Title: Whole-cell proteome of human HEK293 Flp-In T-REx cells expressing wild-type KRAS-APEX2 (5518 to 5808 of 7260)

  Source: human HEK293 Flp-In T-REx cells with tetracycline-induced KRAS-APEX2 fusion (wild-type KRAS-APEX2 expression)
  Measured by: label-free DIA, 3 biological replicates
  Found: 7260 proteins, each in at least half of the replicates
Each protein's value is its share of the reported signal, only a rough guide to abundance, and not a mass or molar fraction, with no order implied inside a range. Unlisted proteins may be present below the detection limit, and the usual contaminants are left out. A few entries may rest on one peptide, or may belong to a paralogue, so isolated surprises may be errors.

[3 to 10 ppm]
ACBD6; ACTR5; ACTR8; ADAT2; ADAT3; ADIPOR2; AGO1; AGPAT4; AIFM2; AKAP10; AKIRIN2; ALKBH3; AMH; AMMECR1/AMMECR1L.
ANKH; ANKRD27; ANKRD40; ANKRD54; AP4E1; AP4M1; APOE; ARFGEF3; ARHGAP18; ARHGAP19; ARMC9; ASAP1; ATP13A3; BECN1.
BIN3; BRCA1; BRD7; BTG1; C15orf61; C16orf87; CALCOCO2; CAMSAP2; CASC3; CCDC8; CDAN1; CEBPB; CENPS; CENPU.
CEP170B; CEP250; CEP290; CEP85; CHCHD6; CHDH; CMC4; CNOT4; COG3; COL4A1/COL4A5; COL4A6; COMMD3; COQ3; COX16.
CRTC1; CTSA; CWC25; DEGS1; DHRS13; DHX34; DIS3L; DNMT3B; DSC2; DYNC2I1; DYNC2I2; ECE1; ECT2; EDEM3.
EFR3B; EIF2AK4; ELP6; EMC9; ENOSF1; ENPP4; EPN2; ERCC6; FANCG; FASTKD3; FBXO21; FBXO30; FER; FHIP1B.
FHIT; FIRRM; FOXO3; FOXP4; FYTTD1; GALNT1; GCHFR; GDAP2; GFOD2; GLIPR2; GNPDA2; GPAT4; GPR89A/GPR89B; GPRASP2.
GRB10; GTF2E1; GTF2H1; GTPBP6; HIRA; HLA-DQB1; HMG20B; HOXA5; IFI30; IFT140; IFT70A; INPP5B; INTS6; IQGAP3.
IQSEC1; ITGA1; ITGA3; JCAD; KAT2A/KAT2B; KATNAL1; KHK; KIAA1191; KIAA1217; KIDINS220; KLC3; KLHDC3; KLHL22; KNL1.
KPNA5; KXD1; L1RE1; L3HYPDH; LACTB; LAMA1; LAMA4; LDAH; LDHAL6B; LETMD1; LGALS8; LIMD2; LIN9; LONP2.
MAP2K5; MBIP; MCM3AP; MED24; MELK; MFSD1; MGAT1; MPDZ; MSRA; MSRB3; MT-ATP8; MTHFSD; NAGA; NARF.
NBAS; NCS1; NES; NF2; NKX2-1/NKX2-4; NPRL3; NQO1; NSMCE2; NUDT8; OAS3; OPTN; OSGEPL1; PASK; PDK2.
PDP1; PGS1; PHACTR4; PHF2; PJA2; PKMYT1; PKN3; PKP4; POFUT2; POLG; POLG2; PPCDC; PPM1L; PPP1R14A.
PRORP; PRPF18; PRR14L; PSRC1; PTEN; PTOV1; PTPRS; QSER1; R3HCC1; RAB2B; RAB3B; RABGAP1L; RAD54L2; RAI1.
RAPGEF1; RDH10; RFLNB; RFX5; RIC8B; RNF34; RNPC3; RTTN; RUFY3; SCNM1; SDC1; SEC11C; SELENOO; SELENOT.
SENP1; SERGEF; SH3BP1; SH3GL3; SHISA6; SIN3B; SKA2; SLC18B1; SLC23A2; SMARCAL1; SMARCD3; SMYD2; SNX30; SP8/SP9.
SPATA2L; SPECC1; SPINDOC; SPPL2A; SPRYD7; STK11; SUMF1; SUPT7L; SVIP; SYK; TAB2; TADA2B; TAF2; TAF4.
TAF5L; TAF8; TANC1; TAOK2; TCF3; TDG; THAP12; THEM4; TIMM22; TIMP3; TLN2; TMEM177; TMEM63B; TMLHE.
TMT1B; TNFRSF10B; TPRN; TRAPPC11; TRAPPC8; TRIM56; TRIO; TRMT10A; TRMT13; TRPC4/TRPC5; TXNDC16; TYW3; UACA; UBAP1.
UBR1; UQCC5; USE1; USP46; UTY/KDM6A; VPS13D; VPS37B; VRK3; WDR76; WDTC1; WNK2; YPEL5; ZBTB2; ZER1.
ZFAND1; ZFAND5; ZFP36L2; ZFYVE19; ZKSCAN1; ZNF384; ZNF451; ZNF574; ZNF608; ZNF609; ZZEF1.